# Fission yeast (Schizosaccharomyces pombe) proteome after 24 h of phosphate starvation versus before starvation [1-286 of 2288]

Schizosaccharomyces pombe was grown in complete medium and then transferred to phosphate-free medium, and whole-cell lysates at 24 h were compared with lysates taken before transfer. By this time cells are arresting growth and entering quiescence. That state is reversible if phosphate is restored within a couple of days, but viability is lost over weeks of starvation.

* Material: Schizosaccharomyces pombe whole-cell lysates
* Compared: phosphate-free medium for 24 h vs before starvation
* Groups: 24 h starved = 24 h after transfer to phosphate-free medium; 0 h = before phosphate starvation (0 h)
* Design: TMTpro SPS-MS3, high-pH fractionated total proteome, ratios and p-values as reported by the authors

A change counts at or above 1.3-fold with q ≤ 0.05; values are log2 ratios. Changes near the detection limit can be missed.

Of 3674 proteins compared, 1179 were higher and 1109 lower in “24 h starved” than in “0 h”.

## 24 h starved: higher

| Gene | Accession | Description | Log2 ratio |
| --- | --- | --- | --- |
| SPBPB2B2.06c | Q9HDU9 | Uncharacterized protein PB2B2.06c | +5.5 |
| SPAC11D3.01c | Q10080 | UPF0654 protein C11D3.01c | +4.9 |
| SPBPB21E7.10 | G2TRR8 | Uncharacterized protein PB21E7.10 | +4.8 |
| SPCPB16A4.06c | Q96WU9 | Uncharacterized protein PB16A4.06c | +4.5 |
| SPAC1F8.04c | Q92342 | Uncharacterized protein C1F8.04c | +4.5 |
| SPAC3G9.11c | O42873 | Putative pyruvate decarboxylase C3G9.11c | +4.4 |
| zym1 | Q9UTC0 | Metallothionein zym1 | +4.4 |
| SPAPB1A11.02 | Q9HDX3 | AB hydrolase superfamily protein B1A11.02 | +4.4 |
| SPCC569.09 | C6Y4D4 | Uncharacterized protein C569.09 | +4.3 |
| SPBC1683.01 | Q9P6J9 | Putative inorganic phosphate transporter C1683.01 | +4.3 |
| mug108 | O14015 | Meiotically up-regulated gene 108 protein | +4.3 |
| SPAC4F10.17 | O36029 | Uncharacterized protein C4F10.17 | +4.3 |
| cao2 | O42890 | Copper amine oxidase-like protein cao2 | +4.2 |
| SPAC23C11.06c | O13912 | Uncharacterized protein C23C11.06c | +4.2 |
| eno102 | Q8NKC2 | Enolase 1-2 | +4.2 |
| SPAC4H3.08 | Q10216 | Uncharacterized oxidoreductase C4H3.08 | +4.1 |
| SPBC24C6.09c | O74770 | Probable phosphoketolase | +4.0 |
| hsp3101 | O74914 | Glutathione-independent glyoxalase hsp3101 | +3.9 |
| SPCPB1C11.02 | Q9C0V0 | Probable amino-acid permease PB1C11.02 | +3.9 |
| SPAC3C7.13c | O14137 | Probable glucose-6-phosphate 1-dehydrogenase C7.13c | +3.7 |
| SPAC3G6.07 | O14143 | Uncharacterized protein C3G6.07 | +3.7 |
| SPCC1393.12 | O94724 | Uncharacterized protein C1393.12 | +3.7 |
| SPBC1711.11 | Q9P779 | Sorting nexin C1711.11 | +3.7 |
| gpd3 | O43026 | Glyceraldehyde-3-phosphate dehydrogenase 2 | +3.7 |
| SPAC521.04c | Q9P7B3 | Putative cation exchanger C521.04c | +3.6 |
| SPAC22G7.11c | Q09802 | UPF0654 protein C22G7.11c | +3.6 |
| SPBC725.10 | O94327 | Translocator protein homolog | +3.6 |
| SPAC23H3.15c | P78890 | Uncharacterized protein C23H3.15c | +3.5 |
| hsp16 | O14368 | Heat shock protein 16 | +3.5 |
| SPCC1739.08c | O74470 | Uncharacterized oxidoreductase C1739.08c | +3.4 |
| atg43 | O13709 | Mitophagy receptor atg43 | +3.4 |
| prl65 | G2TRL4 | Putative primary metabolism protein prl65 | +3.4 |
| mug14 | Q9P5M9 | Meiotically up-regulated gene 14 protein | +3.3 |
| SPBC30B4.09 | G2TRP1 | Putative uncharacterized protein C30B4.09 | +3.3 |
| SPBC1685.05 | O74325 | PDZ domain-containing protein C1685.05 | +3.3 |
| ssd2 | Q9UTM8 | Succinate-semialdehyde dehydrogenase [NADP(+)] 2 | +3.3 |
| aif1 | Q10499 | Apoptosis-inducing factor 1 | +3.3 |
| SPAC513.02 | Q9UT63 | Probable phosphatase SPAC513.02 | +3.3 |
| lsd90 | A9ZLL8 | Protein lsd90 | +3.3 |
| tms1 | P36624 | Sorbitol dehydrogenase | +3.2 |
| xan1 | O74885 | Alpha-ketoglutarate-dependent xanthine dioxygenase xan1 | +3.2 |
| SPAC2E11.17 | O14082 | Uncharacterized protein UNK4.17 | +3.2 |
| fbp1 | P09202 | Fructose-1,6-bisphosphatase | +3.2 |
| gcd1 | O59812 | Glucose-6-phosphate 1-dehydrogenase gcd1 | +3.2 |
| SPAC869.09 | Q9URZ2 | UPF0654 protein C869.09 | +3.1 |
| fmp46 | Q9UTA2 | Putative redox protein fmp46, mitochondrial | +3.1 |
| SPBC3H7.08c | O74383 | Uncharacterized protein C3H7.08c | +3.1 |
| SPAC4D7.02c | O14169 | Phosphatidylglycerol phospholipase C | +3.1 |
| gde1 | Q9C104 | Glycerophosphocholine phosphodiesterase gde1 | +3.1 |
| SPAC13C5.04 | Q09686 | Putative glutamine amidotransferase-like protein C13C5.04 | +3.1 |
| SPCC16A11.15c | Q9USM2 | Uncharacterized protein C16A11.15c | +3.0 |
| SPCC61.03 | O94347 | ATP-dependent (S)-NAD(P)H-hydrate dehydratase | +3.0 |
| SPCC736.13 | O74959 | Uncharacterized oxidoreductase C736.13 | +3.0 |
| mug143 | P87133 | Meiotically up-regulated gene 143 protein | +3.0 |
| SPAC1039.02 | Q9US39 | Uncharacterized protein C1039.02 | +3.0 |
| SPAC637.03 | O94440 | Uncharacterized protein C637.03 | +3.0 |
| SPBC1289.14 | Q7LKY2 | Adducin-related protein C1289.14 | +3.0 |
| SPBC1271.09 | O94342 | Probable metabolite transport protein C1271.09 | +3.0 |
| SPAC3A11.10c | O14124 | Uncharacterized dipeptidase C3A11.10c | +2.9 |
| SPAC4H3.03c | Q10211 | Uncharacterized protein C4H3.03c | +2.9 |
| dak2 | O74215 | Dihydroxyacetone kinase 2 | +2.9 |
| SPAC4G9.19 | Q10247 | Uncharacterized J domain-containing protein C4G9.19 | +2.9 |
| mug147 | O60057 | Meiotically up-regulated gene 147 protein | +2.9 |
| tam13 | G2TRQ0 | Uncharacterized protein tam13 | +2.9 |
| mug135 | O74876 | Meiotically up-regulated gene 135 protein | +2.8 |
| exg1 | Q9URU6 | Glucan 1,3-beta-glucosidase 1 | +2.8 |
| SPAC18G6.01c | Q10102 | Uncharacterized protein C18G6.01c | +2.8 |
| SPAC19G12.09 | O13848 | NAD/NADP-dependent indole-3-acetaldehyde reductase | +2.8 |
| SPAPB2B4.06 | Q9HDW5 | UPF0644 protein PB2B4.06 | +2.8 |
| SPCC191.01 | O94733 | Uncharacterized protein C191.01 | +2.8 |
| SPBC800.14c | Q9C0W5 | Uncharacterized mitochondrial membrane protein C800.14c | +2.8 |
| isp6 | P40903 | Sexual differentiation process putative subtilase-type proteinase isp6 | +2.8 |
| etr1 | Q10488 | Enoyl-[acyl-carrier-protein] reductase, mitochondrial | +2.7 |
| SPBC725.03 | O94322 | Uncharacterized protein C725.03 | +2.7 |
| mal1 | Q9P6J3 | Alpha-glucosidase | +2.7 |
| SPBC11C11.06c | Q10195 | Uncharacterized protein C11C11.06c | +2.7 |
| SPBC18A7.01 | Q9UUD8 | Uncharacterized peptidase C18A7.01 | +2.7 |
| SPAPB1A11.03 | Q9HDX2 | FMN-dependent alpha-hydroxy acid dehydrogenase PB1A11.03 | +2.7 |
| yakc | Q09923 | Aldo-keto reductase yakc [NADP(+)] | +2.7 |
| mug182 | O13725 | NAD(P)H-hydrate epimerase | +2.7 |
| dak1 | O13902 | Dihydroxyacetone kinase 1 | +2.7 |
| mad2 | O14417 | Mitotic spindle checkpoint component mad2 | +2.7 |
| gld1 | O13702 | Glycerol dehydrogenase 1 | +2.7 |
| rho5 | Q9HE04 | GTP-binding protein rho5 | +2.7 |
| SPCC338.12 | O74989 | Uncharacterized protein C338.12 | +2.7 |
| SPAC2F3.05c | O14088 | Uncharacterized oxidoreductase C2F3.05c | +2.7 |
| pca1 | O74477 | Metacaspase-1 | +2.7 |
| SPBC1773.03c | O94562 | Uncharacterized aminotransferase C1771.03c | +2.6 |
| SPAC922.03 | Q9URX3 | Probable 1-aminocyclopropane-1-carboxylate deaminase | +2.6 |
| SPAC10F6.04 | O42645 | RCC1 repeat-containing protein C10F6.04 | +2.6 |
| bgl2 | O13990 | Glucan 1,3-beta-glucosidase | +2.6 |
| SPAC19G12.04 | O13843 | Ureidoglycolate lyase | +2.6 |
| hsp9 | P50519 | Heat shock protein hsp9 | +2.6 |
| SPAPJ691.02 | Q9URW3 | Protein yippee-like PJ691.02 | +2.6 |
| SPAC2E1P3.01 | Q9P7F4 | Zinc-type alcohol dehydrogenase-like protein C2E1P3.01 | +2.5 |
| ams1 | Q9UT61 | Alpha-mannosidase | +2.5 |
| SPAC24C9.08 | O13968 | Uncharacterized carboxypeptidase C24C9.08 | +2.5 |
| sod2 | Q9UQX0 | Superoxide dismutase [Mn], mitochondrial | +2.5 |
| pcd1 | Q09190 | Putative cytidine deaminase | +2.5 |
| SPAC9E9.15 | O14297 | Uncharacterized protein C9E9.15 | +2.5 |
| SPBC725.05c | O94323 | Uncharacterized pyrophosphatase/phosphodiesterase C725.05c | +2.5 |
| mug191 | O14131 | Meiotically up-regulated gene 191 protein | +2.5 |
| bcp1 | O94561 | Peroxiredoxin bcp1 | +2.5 |
| inh1 | O74523 | Putative ATPase inhibitor, mitochondrial | +2.5 |
| SPCC1223.09 | O74409 | Uricase | +2.5 |
| mug168 | O94428 | Meiotically up-regulated gene 168 protein | +2.4 |
| dhd1 | Q9UT60 | Probable D-xylose 1-dehydrogenase (NADP(+)) | +2.4 |
| crd1 | O13899 | Cardiolipin synthase (CMP-forming) / mitochondrial hydrolase fusion protein | +2.4 |
| cta1 | P55306 | Catalase | +2.4 |
| SPCC965.06 | O59826 | Putative voltage-gated potassium channel subunit beta | +2.4 |
| SPBC1711.12 | Q9P778 | Dipeptidyl-peptidase 5 | +2.4 |
| gyp7 | Q9UUH7 | GTPase-activating protein gyp7 | +2.4 |
| atg13 | O36019 | Autophagy protein 13 | +2.4 |
| SPAC22F8.05 | Q9UUI7 | Putative alpha,alpha-trehalose-phosphate synthase [UDP-forming] 100 kDa subunit | +2.4 |
| exg3 | O74799 | Glucan 1,3-beta-glucosidase 3 | +2.4 |
| SPAC3A12.08 | P87124 | Uncharacterized protein C3A12.08 | +2.4 |
| SPBC23E6.01c | O60176 | Uncharacterized RNA-binding protein C23E6.01c | +2.4 |
| SPBC8E4.01c | O42885 | Putative inorganic phosphate transporter C8E4.01c | +2.4 |
| SPBC16A3.02c | O42909 | Zinc-type alcohol dehydrogenase-like protein C16A3.02c | +2.3 |
| ste7 | Q10136 | Protein ste7 | +2.3 |
| cda1 | O13842 | Putative polysaccharide deacetylase | +2.3 |
| pof9 | O74381 | F-box protein pof9 | +2.3 |
| SPBPB21E7.04c | Q8NKC1 | Probable catechol O-methyltransferase 2 | +2.3 |
| SPCC285.04 | O74492 | Probable 5-hydroxyisourate hydrolase | +2.3 |
| SPBC215.11c | O94315 | Uncharacterized oxidoreductase C215.11c | +2.3 |
| SPBC216.03 | Q9Y7K0 | UPF0659 protein C216.03 | +2.3 |
| inv1 | O59852 | Invertase | +2.3 |
| SPAC32A11.02c | Q10327 | Putative cell signaling protein | +2.3 |
| gut2 | O14400 | Glycerol-3-phosphate dehydrogenase, mitochondrial | +2.3 |
| SPBC1683.06c | Q9P6J4 | Uncharacterized protein C1683.06c | +2.3 |
| SPAC513.07 | Q9UT59 | Putative uncharacterized oxidoreductase C513.07 | +2.3 |
| SPBC1773.06c | O94564 | Zinc-type alcohol dehydrogenase-like protein C1773.06c | +2.3 |
| SPAC4H3.04c | Q10212 | MEMO1 family protein C4H3.04c | +2.3 |
| por1 | Q9P544 | Non-selective voltage-gated ion channel | +2.3 |
| vps8 | O13756 | Vacuolar protein sorting-associated protein 8 | +2.2 |
| ayr1 | Q09851 | NADPH-dependent 1-acyldihydroxyacetone phosphate reductase | +2.2 |
| SPAC27D7.11c | O42665 | Uncharacterized but2-like protein C27D7.11c | +2.2 |
| SPAC1420.01c | Q9UTM5 | Uncharacterized protein C1420.01c | +2.2 |
| gal7 | Q9HDU5 | Galactose-1-phosphate uridylyltransferase | +2.2 |
| SPBC19G7.18c | Q7Z995 | Uncharacterized protein C19G7.18c | +2.2 |
| SPCC794.04c | O59814 | Uncharacterized transporter C794.04c | +2.2 |
| hsp3106 | Q10356 | Glutathione-independent glyoxalase DJ-1 | +2.2 |
| SPBC119.03 | O42898 | Probable catechol O-methyltransferase 1 | +2.2 |

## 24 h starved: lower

| Symbol | Protein id | Description | Log2 ratio |
| --- | --- | --- | --- |
| ptr2 | Q9P380 | Probable peptide transporter ptr2 | -5.4 |
| rps1502 | Q9UTQ6 | Small ribosomal subunit protein uS19B | -5.2 |
| SPAC6G9.15c | Q92360 | Uncharacterized protein C6G9.15c | -4.8 |
| vht1 | O13880 | Vitamin H transporter 1 | -4.6 |
| SPAC1705.02 | Q9UTF0 | SERF-like protein C1705.02 | -4.5 |
| SPCC2H8.02 | Q9Y7Q9 | Probable metabolite transporter C2H8.02 | -4.4 |
| SPCC330.07c | Q12519 | Uncharacterized MFS-type transporter C330.07c | -4.3 |
| aap1 | Q92367 | Amino-acid permease 1 | -3.8 |
| aru1 | Q10066 | Arginase | -3.8 |
| rpl1603 | O43004 | Large ribosomal subunit protein uL13C | -3.4 |
| pgt1 | O14031 | Glutathione transporter 1 | -3.4 |
| rpl702 | P25457 | Large ribosomal subunit protein uL30B | -3.4 |
| SPBPB2B2.09c | Q9HDU6 | Probable 2-dehydropantoate 2-reductase | -3.3 |
| hrk1 | O13924 | Serine/threonine-protein kinase haspin homolog hrk1 | -3.3 |
| aat1 | Q9P5N2 | Amino acid transporter 1 | -3.3 |
| rps2502 | P79009 | Small ribosomal subunit protein eS25A | -3.3 |
| rpl3702 | P05733 | Large ribosomal subunit protein eL37B | -3.3 |
| rpl39 | P05767 | Large ribosomal subunit protein eL39 | -3.3 |
| SPCC613.01 | O74901 | Uncharacterized protein CC613.01 | -3.1 |
| plb2 | Q9UTH5 | Probable lysophospholipase 2 | -3.1 |
| rpl1001 | Q09127 | Large ribosomal subunit protein uL16A | -3.1 |
| erg11 | Q09736 | Lanosterol 14-alpha demethylase erg11 | -3.0 |
| spe2 | Q9P7E3 | S-adenosylmethionine decarboxylase proenzyme | -3.0 |
| cat1 | Q9URZ4 | Cationic amino acid transporter 1 | -3.0 |
| ubi1 | P0CH06 | Ubiquitin-ribosomal protein eL40A fusion protein | -3.0 |
| rps101 | Q09781 | Small ribosomal subunit protein eS1A | -2.9 |
| hem3 | Q09899 | Porphobilinogen deaminase | -2.9 |
| grn1 | O74791 | GTPase grn1 | -2.9 |
| rpl1902 | O42699 | Large ribosomal subunit protein eL19B | -2.9 |
| SPBC32H8.05 | Q96WW3 | UPF0642 protein C32H8.05 | -2.9 |
| rpl3002 | Q9UTP0 | Large ribosomal subunit protein eL30B | -2.8 |
| gly1 | O13940 | Probable low-specificity L-threonine aldolase | -2.8 |
| rps2801 | P0CT79 | Small ribosomal subunit protein eS28A | -2.8 |
| rps2602 | Q9UTG4 | Small ribosomal subunit protein eS26B | -2.8 |
| SPCC23B6.02c | Q9UUA0 | Shuttling pre-60S factor C23B6.02c | -2.8 |
| rpl2101 | Q9UUC1 | Large ribosomal subunit protein eL21A | -2.8 |
| dbp2 | P24782 | ATP-dependent RNA helicase dbp2 | -2.8 |
| scs7 | O13846 | Ceramide very long chain fatty acid hydroxylase scs7 | -2.8 |
| rpl902 | O74905 | Large ribosomal subunit protein uL6B | -2.7 |
| rps5 | O14277 | Small ribosomal subunit protein uS7A | -2.7 |
| rps2601 | Q9UT56 | Small ribosomal subunit protein eS26A | -2.7 |
| SPCC1827.05c | O74978 | Uncharacterized RNA-binding protein C1827.05c | -2.7 |
| SPBC56F2.08c | O60059 | Pumilio domain-containing protein C56F2.08c | -2.7 |
| rpl31 | Q9URX6 | Large ribosomal subunit protein eL31 | -2.7 |
| leu1 | P18869 | 3-isopropylmalate dehydrogenase | -2.7 |
| SPAC227.17c | Q9UTC2 | Uncharacterized protein C227.17c | -2.6 |
| rpl1701 | O14339 | Large ribosomal subunit protein uL22A | -2.6 |
| aro4 | Q9UT09 | Phospho-2-dehydro-3-deoxyheptonate aldolase, tyrosine-inhibited | -2.5 |
| rps3002 | P0CT63 | Small ribosomal subunit protein eS30B | -2.5 |
| rpl3602 | O94658 | Large ribosomal subunit protein eL36B | -2.5 |
| SPBC4F6.11c | O74397 | Asparagine synthetase domain-containing protein C4F6.11c | -2.5 |
| rps802 | Q9P7B2 | Small ribosomal subunit protein eS8B | -2.5 |
| spe1 | Q9UQW9 | Ornithine decarboxylase | -2.5 |
| SPCC24B10.18 | Q9P7I8 | UPF0390 protein C24B10.18 | -2.5 |
| rpl2302 | P0CT61 | Large ribosomal subunit protein uL14B | -2.5 |
| rpl3401 | O42846 | Large ribosomal subunit protein eL34A | -2.5 |
| rpl26 | P78946 | Large ribosomal subunit protein uL24 | -2.5 |
| rps001 | Q9Y7L8 | Small ribosomal subunit protein uS2A | -2.5 |
| rpl302 | P36584 | Large ribosomal subunit protein uL3B | -2.5 |
| rpl3201 | O42935 | Large ribosomal subunit protein eL32B | -2.5 |
| rps902 | O59675 | Small ribosomal subunit protein uS4B | -2.5 |
| rpl2702 | O74538 | Large ribosomal subunit protein eL27B | -2.5 |
| rps2402 | O59865 | Small ribosomal subunit protein eS24B | -2.5 |
| rpl402 | P35679 | Large ribosomal subunit protein uL4A | -2.5 |
| SPCC613.02 | O74902 | Uncharacterized MFS-type transporter C613.02 | -2.4 |
| rps1602 | P0CT65 | Small ribosomal subunit protein uS9B | -2.4 |
| SPBC15C4.04c | O60113 | Uncharacterized amino-acid permease C15C4.04c | -2.4 |
| rpl1601 | O42991 | Large ribosomal subunit protein uL13B | -2.4 |
| rpl101 | O74836 | Large ribosomal subunit protein uL1B | -2.4 |
| rpl1802 | Q8TFH1 | Large ribosomal subunit protein eL18B | -2.4 |
| rpl2802 | P36585 | Large ribosomal subunit protein uL15A | -2.4 |
| rpl1801 | Q10192 | Large ribosomal subunit protein eL18A | -2.4 |
| rpl29 | Q92366 | Large ribosomal subunit protein eL29 | -2.4 |
| rps23 | P0CT75 | Small ribosomal subunit protein uS12A | -2.3 |
| SPBC460.03 | B5BP47 | Uncharacterized transporter C460.03 | -2.3 |
| rps601 | P05752 | Small ribosomal subunit protein eS6A | -2.3 |
| rpl3202 | P79015 | Large ribosomal subunit protein eL32A | -2.3 |
| trm12 | Q09832 | tRNA wybutosine-synthesizing protein 2 | -2.3 |
| uds1 | Q9P6S3 | Up-regulated during septation protein 1 | -2.3 |
| ght8 | Q9P3U7 | Probable high-affinity hexose transporter ght8, mitochondrial | -2.3 |
| nst1 | Q09863 | Stress response protein nst1 | -2.3 |
| rpl2102 | O42706 | Large ribosomal subunit protein eL21B | -2.3 |
| rps403 | Q9P4W9 | Small ribosomal subunit protein eS4C | -2.3 |
| cuf1 | Q09728 | Metal-binding regulatory protein cuf1 | -2.3 |
| rps1002 | O13614 | Small ribosomal subunit protein eS10B | -2.3 |
| rpl401 | Q9P784 | Large ribosomal subunit protein uL4B | -2.3 |
| pfh1 | Q9UUA2 | ATP-dependent DNA helicase pfh1 | -2.3 |
| rps1501 | O94715 | Small ribosomal subunit protein uS19A | -2.3 |
| SPAC11D3.02c | Q10081 | UPF0039 protein C11D3.02c | -2.3 |
| rpl14 | O94238 | Large ribosomal subunit protein eL14 | -2.3 |
| rpl3001 | P52808 | Large ribosomal subunit protein eL30A | -2.2 |
| rpl13 | O74175 | Large ribosomal subunit protein eL13 | -2.2 |
| rpl22 | Q09668 | Large ribosomal subunit protein eL22 | -2.2 |
| rpl35a | Q9USG6 | Large ribosomal subunit protein eL33B | -2.2 |
| SPAC1486.06 | Q9UTK3 | Probable nicotinate phosphoribosyltransferase | -2.2 |
| rps1902 | P79016 | Small ribosomal subunit protein eS19B | -2.2 |
| rrp12 | Q9C0X8 | Putative ribosomal RNA-processing protein 12 | -2.2 |
| rpl1201 | P0CT83 | Large ribosomal subunit protein uL11A | -2.2 |
| mbf1 | O94700 | Multiprotein-bridging factor 1 | -2.2 |
| rpl6 | P79071 | Large ribosomal subunit protein eL6 | -2.2 |
| efg1 | Q09867 | rRNA-processing protein efg1 | -2.2 |
| rio1 | O42650 | Serine/threonine-protein kinase rio1 | -2.2 |
| rpl803 | P0CT72 | Large ribosomal subunit protein uL2C | -2.2 |
| rpl2701 | O14388 | Large ribosomal subunit protein eL27A | -2.2 |
| rps602 | Q9C0Z7 | Small ribosomal subunit protein eS6B | -2.2 |
| rpl4302 | O94686 | Large ribosomal subunit protein eL43B | -2.2 |
| rps13 | P28189 | Small ribosomal subunit protein uS15 | -2.2 |
| rpl8 | O13672 | Large ribosomal subunit protein eL8 | -2.2 |
| rps102 | O94438 | Small ribosomal subunit protein eS1B | -2.2 |
| rpl1602 | O42848 | Large ribosomal subunit protein uL13A | -2.2 |
| nog1 | O94659 | Probable nucleolar GTP-binding protein 1 | -2.2 |
| rps21 | P05764 | Small ribosomal subunit protein eS21 | -2.2 |
| rps502 | Q9P3T6 | Small ribosomal subunit protein uS7B | -2.1 |
| rpl2001 | P0CT68 | Large ribosomal subunit protein eL20A | -2.1 |
| rpl3802 | Q09900 | Large ribosomal subunit protein eL38B | -2.1 |
| rpp0 | O74864 | Large ribosomal subunit protein uL10 | -2.1 |
| rpp102 | P17477 | Large ribosomal subunit protein P1B | -2.1 |
| rpl15 | O74895 | Large ribosomal subunit protein eL15A | -2.1 |
| sou1 | Q9Y6Z9 | Sorbose reductase sou1 | -2.1 |
| rps1402 | P0CT57 | Small ribosomal subunit protein uS11B | -2.1 |
| rps402 | Q9USW5 | Small ribosomal subunit protein eS4B | -2.1 |
| ker1 | Q9P7P1 | DNA-directed RNA polymerase I subunit rpa14 | -2.1 |
| oga1 | O42914 | Ribosome-associated protein oga1 | -2.1 |
| rps1701 | O42984 | Small ribosomal subunit protein eS17A | -2.1 |
| SPBC17D1.05 | Q10203 | Uncharacterized protein C17D1.05 | -2.1 |
| rps1702 | Q9P7J6 | Small ribosomal subunit protein eS17B | -2.1 |
| erg12 | Q09780 | Mevalonate kinase | -2.1 |
| rps3 | O60128 | Small ribosomal subunit protein uS3 | -2.1 |
| ebp2 | O13802 | Probable rRNA-processing protein ebp2 | -2.0 |
| SPAC1B2.03c | Q9UTF7 | Putative fatty acid elongase 1 | -2.0 |
| SPBC365.04c | Q9Y7Y3 | Uncharacterized RNA-binding protein C365.04c | -2.0 |
| pex5 | O94325 | Peroxisomal targeting signal receptor | -2.0 |
| dri1 | O13801 | RNA-binding protein involved in heterochromatin assembly dri1 | -2.0 |
| SPCC548.05c | Q9P3U8 | Uncharacterized RING finger protein C548.05c | -2.0 |
| rps1901 | P58234 | Small ribosomal subunit protein eS19A | -2.0 |
| rpl3801 | Q9USR7 | Large ribosomal subunit protein eL38A | -2.0 |
| rps1802 | P0CT67 | Small ribosomal subunit protein uS13B | -2.0 |
| rpl1702 | O59794 | Large ribosomal subunit protein uL22B | -2.0 |
| SPAC683.02c | Q9HFF2 | Uncharacterized protein C683.02c | -2.0 |
| SPAC9.07c | Q9UT21 | Uncharacterized GTP-binding protein C9.07c | -2.0 |
| nhp2 | Q9P7H0 | H/ACA ribonucleoprotein complex subunit nhp2 | -2.0 |
| rpl501 | P52822 | Large ribosomal subunit protein uL18A | -2.0 |
| SPBC1683.03c | Q9P6J7 | Uncharacterized MFS-type transporter C1683.03c | -2.0 |

Ribosomal proteins showed the deepest overall decline, consistent with global ribosome depletion as cells stop growing, while mitochondrial and vacuolar proteins tended to rise. Strongly induced proteins included stress-associated isoforms of glycolytic enzymes (enolase eno102 and glyceraldehyde-3-phosphate dehydrogenase gpd3), the metallothionein zym1, the small heat shock protein hsp16 and the putative phosphate transporter SPBC1683.01. Because the cells are arresting, many changes reflect a broad shift in growth state rather than phosphate handling alone.